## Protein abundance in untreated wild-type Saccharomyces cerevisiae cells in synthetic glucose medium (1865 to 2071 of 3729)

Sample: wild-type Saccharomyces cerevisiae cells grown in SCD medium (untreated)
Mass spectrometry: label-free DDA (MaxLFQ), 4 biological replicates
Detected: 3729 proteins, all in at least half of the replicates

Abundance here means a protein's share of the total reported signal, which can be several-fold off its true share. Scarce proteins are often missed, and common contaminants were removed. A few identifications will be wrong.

{"Rank": 1865, "Gene": "MKC7", "Protein": "Aspartic proteinase MKC7", "Amount (ppm)": 18, "Seen in": "4/4"}
{"Rank": 1866, "Gene": "RAD30", "Protein": "DNA polymerase eta", "Amount (ppm)": 18, "Seen in": "2/4"}
{"Rank": 1867, "Gene": "TRX3", "Protein": "Thioredoxin-3, mitochondrial", "Amount (ppm)": 18, "Seen in": "4/4"}
{"Rank": 1868, "Gene": "DUG2", "Protein": "Probable di- and tripeptidase DUG2", "Amount (ppm)": 18, "Seen in": "4/4"}
{"Rank": 1869, "Gene": "SKT5", "Protein": "Chitin synthase regulator SKT5", "Amount (ppm)": 18, "Seen in": "4/4"}
{"Rank": 1870, "Gene": "LYP1", "Protein": "Lysine-specific permease", "Amount (ppm)": 18, "Seen in": "4/4"}
{"Rank": 1871, "Gene": "DSE4", "Protein": "Glucan endo-1,3-beta-D-glucosidase 1", "Amount (ppm)": 18, "Seen in": "4/4"}
{"Rank": 1872, "Gene": "RAD5", "Protein": "DNA repair protein RAD5", "Amount (ppm)": 18, "Seen in": "2/4"}
{"Rank": 1873, "Gene": "RPP1", "Protein": "Ribonuclease P/MRP protein subunit RPP1", "Amount (ppm)": 18, "Seen in": "4/4"}
{"Rank": 1874, "Gene": "BOS1", "Protein": "Protein transport protein BOS1", "Amount (ppm)": 18, "Seen in": "4/4"}
{"Rank": 1875, "Gene": "OM14", "Protein": "Mitochondrial outer membrane protein OM14", "Amount (ppm)": 18, "Seen in": "4/4"}
{"Rank": 1876, "Gene": "PET123", "Protein": "Small ribosomal subunit protein mS26", "Amount (ppm)": 18, "Seen in": "4/4"}
{"Rank": 1877, "Gene": "INM1", "Protein": "Inositol monophosphatase 1", "Amount (ppm)": 18, "Seen in": "4/4"}
{"Rank": 1878, "Gene": "TAE1", "Protein": "Alpha N-terminal protein methyltransferase 1", "Amount (ppm)": 18, "Seen in": "4/4"}
{"Rank": 1879, "Gene": "TRS31", "Protein": "Trafficking protein particle complex subunit 31", "Amount (ppm)": 18, "Seen in": "4/4"}
{"Rank": 1880, "Gene": "PAM17", "Protein": "Presequence translocated-associated motor subunit PAM17, mitochondrial", "Amount (ppm)": 18, "Seen in": "4/4"}
{"Rank": 1881, "Gene": "SKG3", "Protein": "Protein SKG3", "Amount (ppm)": 18, "Seen in": "4/4"}
{"Rank": 1882, "Gene": "NDC1", "Protein": "Nucleoporin NDC1", "Amount (ppm)": 18, "Seen in": "4/4"}
{"Rank": 1883, "Gene": "NOC4", "Protein": "Nucleolar complex protein 4", "Amount (ppm)": 18, "Seen in": "4/4"}
{"Rank": 1884, "Gene": "CDC14", "Protein": "Tyrosine-protein phosphatase CDC14", "Amount (ppm)": 18, "Seen in": "4/4"}
{"Rank": 1885, "Gene": "ATG42", "Protein": "Vacuolar serine-type carboxypeptidase ATG42", "Amount (ppm)": 18, "Seen in": "4/4"}
{"Rank": 1886, "Gene": "PFF1", "Protein": "Vacuolar membrane protease", "Amount (ppm)": 18, "Seen in": "4/4"}
{"Rank": 1887, "Gene": "MOT1", "Protein": "TATA-binding protein-associated factor MOT1", "Amount (ppm)": 18, "Seen in": "4/4"}
{"Rank": 1888, "Gene": "MRPL8", "Protein": "Large ribosomal subunit protein bL17m", "Amount (ppm)": 18, "Seen in": "4/4"}
{"Rank": 1889, "Gene": "MCD4", "Protein": "GPI ethanolamine phosphate transferase 1", "Amount (ppm)": 18, "Seen in": "4/4"}
{"Rank": 1890, "Gene": "ISA2", "Protein": "Iron-sulfur assembly protein 2", "Amount (ppm)": 18, "Seen in": "4/4"}
{"Rank": 1891, "Gene": "SOL1", "Protein": "6-phosphogluconolactonase-like protein 1", "Amount (ppm)": 18, "Seen in": "4/4"}
{"Rank": 1892, "Gene": "GSH1", "Protein": "Glutamate--cysteine ligase", "Amount (ppm)": 18, "Seen in": "4/4"}
{"Rank": 1893, "Gene": "OMS1", "Protein": "Methyltransferase OMS1, mitochondrial", "Amount (ppm)": 18, "Seen in": "4/4"}
{"Rank": 1894, "Gene": "SEC9", "Protein": "Protein transport protein SEC9", "Amount (ppm)": 18, "Seen in": "4/4"}
{"Rank": 1895, "Gene": "IRC22", "Protein": "Increased recombination centers protein 22", "Amount (ppm)": 18, "Seen in": "4/4"}
{"Rank": 1896, "Gene": "TFA2", "Protein": "Transcription initiation factor IIE subunit beta", "Amount (ppm)": 18, "Seen in": "4/4"}
{"Rank": 1897, "Gene": "SDC1", "Protein": "COMPASS component SDC1", "Amount (ppm)": 18, "Seen in": "4/4"}
{"Rank": 1898, "Gene": "GTS1", "Protein": "Protein GTS1", "Amount (ppm)": 18, "Seen in": "4/4"}
{"Rank": 1899, "Gene": "SGV1", "Protein": "Serine/threonine-protein kinase BUR1", "Amount (ppm)": 18, "Seen in": "4/4"}
{"Rank": 1900, "Gene": "UBX2", "Protein": "UBX domain-containing protein 2", "Amount (ppm)": 17, "Seen in": "4/4"}
{"Rank": 1901, "Gene": "SEC3", "Protein": "Exocyst complex component SEC3", "Amount (ppm)": 17, "Seen in": "4/4"}
{"Rank": 1902, "Gene": "YNL115C", "Protein": "Uncharacterized vacuolar membrane protein YNL115C", "Amount (ppm)": 17, "Seen in": "4/4"}
{"Rank": 1903, "Gene": "FLC2", "Protein": "Flavin carrier protein 2", "Amount (ppm)": 17, "Seen in": "4/4"}
{"Rank": 1904, "Gene": "MVP1", "Protein": "Sorting nexin MVP1", "Amount (ppm)": 17, "Seen in": "4/4"}
{"Rank": 1905, "Gene": "UBR1", "Protein": "E3 ubiquitin-protein ligase UBR1", "Amount (ppm)": 17, "Seen in": "4/4"}
{"Rank": 1906, "Gene": "SFH1", "Protein": "Chromatin structure-remodeling complex subunit SFH1", "Amount (ppm)": 17, "Seen in": "4/4"}
{"Rank": 1907, "Gene": "ARP5", "Protein": "Actin-related protein 5", "Amount (ppm)": 17, "Seen in": "4/4"}
{"Rank": 1908, "Gene": "RUD3", "Protein": "GRIP domain-containing protein RUD3", "Amount (ppm)": 17, "Seen in": "4/4"}
{"Rank": 1909, "Gene": "YOR131C", "Protein": "Uncharacterized hydrolase YOR131C", "Amount (ppm)": 17, "Seen in": "4/4"}
{"Rank": 1910, "Gene": "VID27", "Protein": "Vacuolar import and degradation protein 27", "Amount (ppm)": 17, "Seen in": "4/4"}
{"Rank": 1911, "Gene": "DDP1", "Protein": "Diphosphoinositol polyphosphate phosphohydrolase DDP1", "Amount (ppm)": 17, "Seen in": "4/4"}
{"Rank": 1912, "Gene": "YKU80", "Protein": "ATP-dependent DNA helicase II subunit 2", "Amount (ppm)": 17, "Seen in": "4/4"}
{"Rank": 1913, "Gene": "KAP122", "Protein": "Importin beta-like protein KAP122", "Amount (ppm)": 17, "Seen in": "4/4"}
{"Rank": 1914, "Gene": "VPS9", "Protein": "Vacuolar protein sorting-associated protein 9", "Amount (ppm)": 17, "Seen in": "4/4"}
{"Rank": 1915, "Gene": "BUD23", "Protein": "18S rRNA (guanine(1575)-N(7))-methyltransferase", "Amount (ppm)": 17, "Seen in": "4/4"}
{"Rank": 1916, "Gene": "MRPS5", "Protein": "Small ribosomal subunit protein uS5m", "Amount (ppm)": 17, "Seen in": "4/4"}
{"Rank": 1917, "Gene": "NMA1", "Protein": "Nicotinamide/nicotinic acid mononucleotide adenylyltransferase 1", "Amount (ppm)": 17, "Seen in": "4/4"}
{"Rank": 1918, "Gene": "VTC3", "Protein": "Vacuolar transporter chaperone 3 complex subunit 3", "Amount (ppm)": 17, "Seen in": "4/4"}
{"Rank": 1919, "Gene": "YGR250C", "Protein": "Uncharacterized RNA-binding protein YGR250C", "Amount (ppm)": 17, "Seen in": "4/4"}
{"Rank": 1920, "Gene": "DYN2", "Protein": "Dynein light chain 1, cytoplasmic", "Amount (ppm)": 17, "Seen in": "4/4"}
{"Rank": 1921, "Gene": "CKB2", "Protein": "Casein kinase II subunit beta'", "Amount (ppm)": 17, "Seen in": "4/4"}
{"Rank": 1922, "Gene": "KRE9", "Protein": "Cell wall synthesis protein KRE9", "Amount (ppm)": 17, "Seen in": "4/4"}
{"Rank": 1923, "Gene": "CCW14", "Protein": "Covalently-linked cell wall protein 14", "Amount (ppm)": 17, "Seen in": "4/4"}
{"Rank": 1924, "Gene": "SEC11", "Protein": "Signal peptidase complex catalytic subunit SEC11", "Amount (ppm)": 17, "Seen in": "4/4"}
{"Rank": 1925, "Gene": "SPB4", "Protein": "ATP-dependent rRNA helicase SPB4", "Amount (ppm)": 17, "Seen in": "4/4"}
{"Rank": 1926, "Gene": "KTR6", "Protein": "Mannosyltransferase KTR6", "Amount (ppm)": 17, "Seen in": "4/4"}
{"Rank": 1927, "Gene": "HDA1", "Protein": "Histone deacetylase HDA1", "Amount (ppm)": 17, "Seen in": "4/4"}
{"Rank": 1928, "Gene": "MCM2", "Protein": "DNA replication licensing factor MCM2", "Amount (ppm)": 17, "Seen in": "4/4"}
{"Rank": 1929, "Gene": "FMP10", "Protein": "Uncharacterized mitochondrial membrane protein FMP10", "Amount (ppm)": 17, "Seen in": "4/4"}
{"Rank": 1930, "Gene": "SMY1", "Protein": "Kinesin-related protein SMY1", "Amount (ppm)": 17, "Seen in": "4/4"}
{"Rank": 1931, "Gene": "SED5", "Protein": "Integral membrane protein SED5", "Amount (ppm)": 17, "Seen in": "4/4"}
{"Rank": 1932, "Gene": "RPA14", "Protein": "DNA-directed RNA polymerase I subunit RPA14", "Amount (ppm)": 17, "Seen in": "4/4"}
{"Rank": 1933, "Gene": "BLM10", "Protein": "Proteasome activator BLM10", "Amount (ppm)": 17, "Seen in": "4/4"}
{"Rank": 1934, "Gene": "SRO7", "Protein": "Lethal(2) giant larvae protein homolog SRO7", "Amount (ppm)": 17, "Seen in": "4/4"}
{"Rank": 1935, "Gene": "CUE1", "Protein": "Coupling of ubiquitin conjugation to ER degradation protein 1", "Amount (ppm)": 17, "Seen in": "4/4"}
{"Rank": 1936, "Gene": "STU2", "Protein": "Protein STU2", "Amount (ppm)": 17, "Seen in": "4/4"}
{"Rank": 1937, "Gene": "POL3", "Protein": "DNA polymerase delta catalytic subunit", "Amount (ppm)": 17, "Seen in": "4/4"}
{"Rank": 1938, "Gene": "MIC10", "Protein": "MICOS complex subunit MIC10", "Amount (ppm)": 17, "Seen in": "4/4"}
{"Rank": 1939, "Gene": "DSD1", "Protein": "D-serine dehydratase", "Amount (ppm)": 17, "Seen in": "4/4"}
{"Rank": 1940, "Gene": "CTR86", "Protein": "Ataxin-10 homolog", "Amount (ppm)": 17, "Seen in": "4/4"}
{"Rank": 1941, "Gene": "MRPS18", "Protein": "Small ribosomal subunit protein uS11m", "Amount (ppm)": 17, "Seen in": "4/4"}
{"Rank": 1942, "Gene": "COG8", "Protein": "Conserved oligomeric Golgi complex subunit 8", "Amount (ppm)": 17, "Seen in": "4/4"}
{"Rank": 1943, "Gene": "BNA4", "Protein": "Kynurenine 3-monooxygenase", "Amount (ppm)": 17, "Seen in": "4/4"}
{"Rank": 1944, "Gene": "ELP6", "Protein": "Elongator complex protein 6", "Amount (ppm)": 17, "Seen in": "4/4"}
{"Rank": 1945, "Gene": "BUD22", "Protein": "Bud site selection protein 22", "Amount (ppm)": 16, "Seen in": "4/4"}
{"Rank": 1946, "Gene": "HNM1", "Protein": "Choline transporter", "Amount (ppm)": 16, "Seen in": "4/4"}
{"Rank": 1947, "Gene": "ALT2", "Protein": "Inactive alanine aminotransferase", "Amount (ppm)": 16, "Seen in": "4/4"}
{"Rank": 1948, "Gene": "SEC6", "Protein": "Exocyst complex component SEC6", "Amount (ppm)": 16, "Seen in": "4/4"}
{"Rank": 1949, "Gene": "YBR056W", "Protein": "Uncharacterized glycosyl hydrolase YBR056W", "Amount (ppm)": 16, "Seen in": "4/4"}
{"Rank": 1950, "Gene": "RPC25", "Protein": "DNA-directed RNA polymerase III subunit RPC8", "Amount (ppm)": 16, "Seen in": "4/4"}
{"Rank": 1951, "Gene": "DIC1", "Protein": "Mitochondrial dicarboxylate transporter", "Amount (ppm)": 16, "Seen in": "4/4"}
{"Rank": 1952, "Gene": "SMM1", "Protein": "tRNA-dihydrouridine(20) synthase [NAD(P)+]", "Amount (ppm)": 16, "Seen in": "4/4"}
{"Rank": 1953, "Gene": "OXA1", "Protein": "Mitochondrial inner membrane protein OXA1", "Amount (ppm)": 16, "Seen in": "4/4"}
{"Rank": 1954, "Gene": "PIS1", "Protein": "CDP-diacylglycerol--inositol 3-phosphatidyltransferase", "Amount (ppm)": 16, "Seen in": "4/4"}
{"Rank": 1955, "Gene": "MON2", "Protein": "Protein MON2", "Amount (ppm)": 16, "Seen in": "4/4"}
{"Rank": 1956, "Gene": "ALG5", "Protein": "Dolichyl-phosphate beta-glucosyltransferase", "Amount (ppm)": 16, "Seen in": "4/4"}
{"Rank": 1957, "Gene": "SHQ1", "Protein": "Protein SHQ1", "Amount (ppm)": 16, "Seen in": "4/4"}
{"Rank": 1958, "Gene": "RGD2", "Protein": "Rho-GTPase-activating protein RGD2", "Amount (ppm)": 16, "Seen in": "4/4"}
{"Rank": 1959, "Gene": "YLR419W", "Protein": "Putative ATP-dependent RNA helicase YLR419W", "Amount (ppm)": 16, "Seen in": "4/4"}
{"Rank": 1960, "Gene": "LRO1", "Protein": "Phospholipid:diacylglycerol acyltransferase", "Amount (ppm)": 16, "Seen in": "4/4"}
{"Rank": 1961, "Gene": "MYO1", "Protein": "Myosin-1", "Amount (ppm)": 16, "Seen in": "4/4"}
{"Rank": 1962, "Gene": "YDR476C", "Protein": "Uncharacterized protein YDR476C", "Amount (ppm)": 16, "Seen in": "4/4"}
{"Rank": 1963, "Gene": "VRP1", "Protein": "Verprolin", "Amount (ppm)": 16, "Seen in": "4/4"}
{"Rank": 1964, "Gene": "GIP3", "Protein": "GLC7-interacting protein 3", "Amount (ppm)": 16, "Seen in": "4/4"}
{"Rank": 1965, "Gene": "CAB1", "Protein": "Pantothenate kinase CAB1", "Amount (ppm)": 16, "Seen in": "4/4"}
{"Rank": 1966, "Gene": "CWH43", "Protein": "Protein CWH43", "Amount (ppm)": 16, "Seen in": "4/4"}
{"Rank": 1967, "Gene": "GUT2", "Protein": "Glycerol-3-phosphate dehydrogenase, mitochondrial", "Amount (ppm)": 16, "Seen in": "4/4"}
{"Rank": 1968, "Gene": "COT1", "Protein": "Vacuolar zinc transporter COT1", "Amount (ppm)": 16, "Seen in": "4/4"}
{"Rank": 1969, "Gene": "CKS1", "Protein": "Cyclin-dependent kinases regulatory subunit", "Amount (ppm)": 16, "Seen in": "4/4"}
{"Rank": 1970, "Gene": "POL12", "Protein": "DNA polymerase alpha subunit B", "Amount (ppm)": 16, "Seen in": "4/4"}
{"Rank": 1971, "Gene": "YNL040W", "Protein": "Putative alanyl-tRNA editing protein alaX", "Amount (ppm)": 16, "Seen in": "4/4"}
{"Rank": 1972, "Gene": "LIP1", "Protein": "Ceramide synthase subunit LIP1", "Amount (ppm)": 16, "Seen in": "4/4"}
{"Rank": 1973, "Gene": "MSC3", "Protein": "Meiotic sister-chromatid recombination protein 3", "Amount (ppm)": 16, "Seen in": "4/4"}
{"Rank": 1974, "Gene": "PFD1", "Protein": "Prefoldin subunit 1", "Amount (ppm)": 16, "Seen in": "4/4"}
{"Rank": 1975, "Gene": "REH1", "Protein": "Cytoplasmic 60S subunit biogenesis factor REH1", "Amount (ppm)": 16, "Seen in": "4/4"}
{"Rank": 1976, "Gene": "RGD1", "Protein": "RHO GTPase-activating protein RGD1", "Amount (ppm)": 16, "Seen in": "4/4"}
{"Rank": 1977, "Gene": "GYL1", "Protein": "Probable GTPase-activating protein GYL1", "Amount (ppm)": 16, "Seen in": "4/4"}
{"Rank": 1978, "Gene": "OTU1", "Protein": "Ubiquitin thioesterase OTU1", "Amount (ppm)": 16, "Seen in": "4/4"}
{"Rank": 1979, "Gene": "PTC1", "Protein": "Protein phosphatase 2C homolog 1", "Amount (ppm)": 16, "Seen in": "4/4"}
{"Rank": 1980, "Gene": "CDC9", "Protein": "DNA ligase 1", "Amount (ppm)": 16, "Seen in": "4/4"}
{"Rank": 1981, "Gene": "UIP4", "Protein": "ULP1-interacting protein 4", "Amount (ppm)": 16, "Seen in": "2/4"}
{"Rank": 1982, "Gene": "ERV41", "Protein": "ER-derived vesicles protein ERV41", "Amount (ppm)": 16, "Seen in": "4/4"}
{"Rank": 1983, "Gene": "ASM4", "Protein": "Nucleoporin ASM4", "Amount (ppm)": 16, "Seen in": "4/4"}
{"Rank": 1984, "Gene": "TRZ1", "Protein": "Ribonuclease Z", "Amount (ppm)": 16, "Seen in": "4/4"}
{"Rank": 1985, "Gene": "SAP190", "Protein": "SIT4-associating protein SAP190", "Amount (ppm)": 16, "Seen in": "4/4"}
{"Rank": 1986, "Gene": "YBR096W", "Protein": "Probable thioesterase YBR096W", "Amount (ppm)": 16, "Seen in": "4/4"}
{"Rank": 1987, "Gene": "LRP1", "Protein": "Exosome complex protein LRP1", "Amount (ppm)": 16, "Seen in": "4/4"}
{"Rank": 1988, "Gene": "ALD3", "Protein": "Aldehyde dehydrogenase [NAD(P)+] 2", "Amount (ppm)": 16, "Seen in": "4/4"}
{"Rank": 1989, "Gene": "TDH1", "Protein": "Glyceraldehyde-3-phosphate dehydrogenase 1", "Amount (ppm)": 16, "Seen in": "4/4"}
{"Rank": 1990, "Gene": "BOL1", "Protein": "BolA-like protein 1", "Amount (ppm)": 16, "Seen in": "4/4"}
{"Rank": 1991, "Gene": "AKR1", "Protein": "Palmitoyltransferase AKR1", "Amount (ppm)": 16, "Seen in": "4/4"}
{"Rank": 1992, "Gene": "BIO2", "Protein": "Biotin synthase, mitochondrial", "Amount (ppm)": 16, "Seen in": "4/4"}
{"Rank": 1993, "Gene": "PIN3", "Protein": "[PSI+] inducibility protein 3", "Amount (ppm)": 15, "Seen in": "4/4"}
{"Rank": 1994, "Gene": "SEC5", "Protein": "Exocyst complex component SEC5", "Amount (ppm)": 15, "Seen in": "4/4"}
{"Rank": 1995, "Gene": "AIM46", "Protein": "Altered inheritance of mitochondria protein 46, mitochondrial", "Amount (ppm)": 15, "Seen in": "4/4"}
{"Rank": 1996, "Gene": "MET10", "Protein": "Sulfite reductase [NADPH] flavoprotein component", "Amount (ppm)": 15, "Seen in": "4/4"}
{"Rank": 1997, "Gene": "DCP1", "Protein": "mRNA-decapping enzyme subunit 1", "Amount (ppm)": 15, "Seen in": "4/4"}
{"Rank": 1998, "Gene": "GRX4", "Protein": "Monothiol glutaredoxin-4", "Amount (ppm)": 15, "Seen in": "4/4"}
{"Rank": 1999, "Gene": "OSH3", "Protein": "Oxysterol-binding protein homolog 3", "Amount (ppm)": 15, "Seen in": "4/4"}
{"Rank": 2000, "Gene": "SET2", "Protein": "Histone-lysine N-methyltransferase, H3 lysine-36 specific", "Amount (ppm)": 15, "Seen in": "4/4"}
{"Rank": 2001, "Gene": "MRPL7", "Protein": "Large ribosomal subunit protein uL5m", "Amount (ppm)": 15, "Seen in": "4/4"}
{"Rank": 2002, "Gene": "ISC1", "Protein": "Inositol phosphosphingolipids phospholipase C", "Amount (ppm)": 15, "Seen in": "4/4"}
{"Rank": 2003, "Gene": "GPB1", "Protein": "Guanine nucleotide-binding protein subunit beta 1", "Amount (ppm)": 15, "Seen in": "4/4"}
{"Rank": 2004, "Gene": "MRPS28", "Protein": "Small ribosomal subunit protein uS15m", "Amount (ppm)": 15, "Seen in": "4/4"}
{"Rank": 2005, "Gene": "YCR043C", "Protein": "Uncharacterized protein YCR043C", "Amount (ppm)": 15, "Seen in": "4/4"}
{"Rank": 2006, "Gene": "IMG1", "Protein": "Large ribosomal subunit protein bL19m", "Amount (ppm)": 15, "Seen in": "4/4"}
{"Rank": 2007, "Gene": "TOM5", "Protein": "Mitochondrial import receptor subunit TOM5", "Amount (ppm)": 15, "Seen in": "4/4"}
{"Rank": 2008, "Gene": "YDR061W", "Protein": "Uncharacterized ABC transporter ATP-binding protein YDR061W", "Amount (ppm)": 15, "Seen in": "4/4"}
{"Rank": 2009, "Gene": "PTK2", "Protein": "Serine/threonine-protein kinase PTK2/STK2", "Amount (ppm)": 15, "Seen in": "4/4"}
{"Rank": 2010, "Gene": "KRE5", "Protein": "Killer toxin-resistance protein 5", "Amount (ppm)": 15, "Seen in": "4/4"}
{"Rank": 2011, "Gene": "AGP1", "Protein": "General amino acid permease AGP1", "Amount (ppm)": 15, "Seen in": "4/4"}
{"Rank": 2012, "Gene": "NUT1", "Protein": "Mediator of RNA polymerase II transcription subunit 5", "Amount (ppm)": 15, "Seen in": "4/4"}
{"Rank": 2013, "Gene": "SPC2", "Protein": "Signal peptidase complex subunit 2", "Amount (ppm)": 15, "Seen in": "4/4"}
{"Rank": 2014, "Gene": "TOD6", "Protein": "Transcriptional regulatory protein TOD6", "Amount (ppm)": 15, "Seen in": "4/4"}
{"Rank": 2015, "Gene": "CCC1", "Protein": "Protein CCC1", "Amount (ppm)": 15, "Seen in": "4/4"}
{"Rank": 2016, "Gene": "MET5", "Protein": "Sulfite reductase [NADPH] subunit beta", "Amount (ppm)": 15, "Seen in": "4/4"}
{"Rank": 2017, "Gene": "ARH1", "Protein": "Probable NADPH:adrenodoxin oxidoreductase, mitochondrial", "Amount (ppm)": 15, "Seen in": "4/4"}
{"Rank": 2018, "Gene": "UBC7", "Protein": "Ubiquitin-conjugating enzyme E2 7", "Amount (ppm)": 15, "Seen in": "4/4"}
{"Rank": 2019, "Gene": "YML082W", "Protein": "Putative cystathionine gamma-synthase YML082W", "Amount (ppm)": 15, "Seen in": "4/4"}
{"Rank": 2020, "Gene": "DAP2", "Protein": "Dipeptidyl aminopeptidase B", "Amount (ppm)": 15, "Seen in": "4/4"}
{"Rank": 2021, "Gene": "RNA14", "Protein": "mRNA 3'-end-processing protein RNA14", "Amount (ppm)": 15, "Seen in": "4/4"}
{"Rank": 2022, "Gene": "PEP3", "Protein": "Vacuolar membrane protein PEP3", "Amount (ppm)": 15, "Seen in": "4/4"}
{"Rank": 2023, "Gene": "SGN1", "Protein": "RNA-binding protein SGN1", "Amount (ppm)": 15, "Seen in": "4/4"}
{"Rank": 2024, "Gene": "FIS1", "Protein": "Mitochondrial fission 1 protein", "Amount (ppm)": 15, "Seen in": "4/4"}
{"Rank": 2025, "Gene": "PEP8", "Protein": "Carboxypeptidase Y-deficient protein 8", "Amount (ppm)": 15, "Seen in": "4/4"}
{"Rank": 2026, "Gene": "PLB1", "Protein": "Lysophospholipase 1", "Amount (ppm)": 15, "Seen in": "4/4"}
{"Rank": 2027, "Gene": "UTP11", "Protein": "U3 small nucleolar RNA-associated protein 11", "Amount (ppm)": 15, "Seen in": "4/4"}
{"Rank": 2028, "Gene": "REP1", "Protein": "Partitioning protein REP1", "Amount (ppm)": 15, "Seen in": "4/4"}
{"Rank": 2029, "Gene": "SWH1", "Protein": "Oxysterol-binding protein homolog 1", "Amount (ppm)": 15, "Seen in": "4/4"}
{"Rank": 2030, "Gene": "WHI2", "Protein": "Growth regulation protein", "Amount (ppm)": 15, "Seen in": "4/4"}
{"Rank": 2031, "Gene": "HAL5", "Protein": "Serine/threonine-protein kinase HAL5", "Amount (ppm)": 15, "Seen in": "4/4"}
{"Rank": 2032, "Gene": "RRP17", "Protein": "Ribosomal RNA-processing protein 17", "Amount (ppm)": 15, "Seen in": "4/4"}
{"Rank": 2033, "Gene": "MRPL40", "Protein": "Large ribosomal subunit protein uL24m", "Amount (ppm)": 15, "Seen in": "4/4"}
{"Rank": 2034, "Gene": "HMG2", "Protein": "3-hydroxy-3-methylglutaryl-coenzyme A reductase 2", "Amount (ppm)": 15, "Seen in": "4/4"}
{"Rank": 2035, "Gene": "MPM1", "Protein": "Mitochondrial peculiar membrane protein 1", "Amount (ppm)": 15, "Seen in": "4/4"}
{"Rank": 2036, "Gene": "YAP1802", "Protein": "Clathrin coat assembly protein AP180B", "Amount (ppm)": 15, "Seen in": "4/4"}
{"Rank": 2037, "Gene": "BET1", "Protein": "Protein transport protein BET1", "Amount (ppm)": 15, "Seen in": "4/4"}
{"Rank": 2038, "Gene": "PTM1", "Protein": "Membrane protein PTM1", "Amount (ppm)": 15, "Seen in": "4/4"}
{"Rank": 2039, "Gene": "SWA2", "Protein": "Auxilin-like clathrin uncoating factor SWA2", "Amount (ppm)": 15, "Seen in": "4/4"}
{"Rank": 2040, "Gene": "PPA2", "Protein": "Inorganic pyrophosphatase, mitochondrial", "Amount (ppm)": 15, "Seen in": "4/4"}
{"Rank": 2041, "Gene": "TFA1", "Protein": "Transcription initiation factor IIE subunit alpha", "Amount (ppm)": 15, "Seen in": "4/4"}
{"Rank": 2042, "Gene": "MLC2", "Protein": "Myosin light chain 2", "Amount (ppm)": 15, "Seen in": "4/4"}
{"Rank": 2043, "Gene": "EGO2", "Protein": "Protein EGO2", "Amount (ppm)": 15, "Seen in": "4/4"}
{"Rank": 2044, "Gene": "MSW1", "Protein": "Tryptophan--tRNA ligase, mitochondrial", "Amount (ppm)": 15, "Seen in": "4/4"}
{"Rank": 2045, "Gene": "BOL2", "Protein": "BolA-like protein 2", "Amount (ppm)": 15, "Seen in": "4/4"}
{"Rank": 2046, "Gene": "DDR48", "Protein": "Stress protein DDR48", "Amount (ppm)": 15, "Seen in": "4/4"}
{"Rank": 2047, "Gene": "ADI1", "Protein": "Acireductone dioxygenase", "Amount (ppm)": 15, "Seen in": "4/4"}
{"Rank": 2048, "Gene": "LOA1", "Protein": "Lysophosphatidic acid:oleoyl-CoA acyltransferase 1", "Amount (ppm)": 15, "Seen in": "4/4"}
{"Rank": 2049, "Gene": "BIM1", "Protein": "Protein BIM1", "Amount (ppm)": 15, "Seen in": "4/4"}
{"Rank": 2050, "Gene": "HSM3", "Protein": "DNA mismatch repair protein HSM3", "Amount (ppm)": 15, "Seen in": "4/4"}
{"Rank": 2051, "Gene": "MRPS8", "Protein": "Small ribosomal subunit protein uS8m", "Amount (ppm)": 14, "Seen in": "4/4"}
{"Rank": 2052, "Gene": "SUA5", "Protein": "Threonylcarbamoyl-AMP synthase", "Amount (ppm)": 14, "Seen in": "4/4"}
{"Rank": 2053, "Gene": "SNU114", "Protein": "Pre-mRNA-splicing factor SNU114", "Amount (ppm)": 14, "Seen in": "4/4"}
{"Rank": 2054, "Gene": "TY2B-DR3", "Protein": "Transposon Ty2-DR3 Gag-Pol polyprotein", "Amount (ppm)": 14, "Seen in": "4/4"}
{"Rank": 2055, "Gene": "MTC2", "Protein": "Maintenance of telomere capping protein 2", "Amount (ppm)": 14, "Seen in": "4/4"}
{"Rank": 2056, "Gene": "CAF40", "Protein": "Protein CAF40", "Amount (ppm)": 14, "Seen in": "4/4"}
{"Rank": 2057, "Gene": "DBF2", "Protein": "Cell cycle protein kinase DBF2", "Amount (ppm)": 14, "Seen in": "4/4"}
{"Rank": 2058, "Gene": "ERG29", "Protein": "Ergosterol biosynthesis protein 29", "Amount (ppm)": 14, "Seen in": "4/4"}
{"Rank": 2059, "Gene": "SPO14", "Protein": "Phospholipase D1", "Amount (ppm)": 14, "Seen in": "4/4"}
{"Rank": 2060, "Gene": "BEM4", "Protein": "GTPase-GDP dissociation stimulator BEM4", "Amount (ppm)": 14, "Seen in": "4/4"}
{"Rank": 2061, "Gene": "DPB4", "Protein": "DNA polymerase epsilon subunit D", "Amount (ppm)": 14, "Seen in": "4/4"}
{"Rank": 2062, "Gene": "SRP102", "Protein": "Signal recognition particle receptor subunit beta", "Amount (ppm)": 14, "Seen in": "4/4"}
{"Rank": 2063, "Gene": "ZTA1", "Protein": "Probable quinone oxidoreductase", "Amount (ppm)": 14, "Seen in": "4/4"}
{"Rank": 2064, "Gene": "SOP4", "Protein": "Protein SOP4", "Amount (ppm)": 14, "Seen in": "4/4"}
{"Rank": 2065, "Gene": "IML2", "Protein": "Inclusion body clearance protein IML2", "Amount (ppm)": 14, "Seen in": "4/4"}
{"Rank": 2066, "Gene": "YCK3", "Protein": "Casein kinase I homolog 3", "Amount (ppm)": 14, "Seen in": "4/4"}
{"Rank": 2067, "Gene": "SEC15", "Protein": "Exocyst complex component SEC15", "Amount (ppm)": 14, "Seen in": "4/4"}
{"Rank": 2068, "Gene": "IMG2", "Protein": "Large ribosomal subunit protein mL49", "Amount (ppm)": 14, "Seen in": "4/4"}
{"Rank": 2069, "Gene": "ERG28", "Protein": "Ergosterol biosynthetic protein 28", "Amount (ppm)": 14, "Seen in": "4/4"}
{"Rank": 2070, "Gene": "FOL3", "Protein": "Dihydrofolate synthetase", "Amount (ppm)": 14, "Seen in": "4/4"}
{"Rank": 2071, "Gene": "SAP185", "Protein": "SIT4-associating protein SAP185", "Amount (ppm)": 14, "Seen in": "4/4"}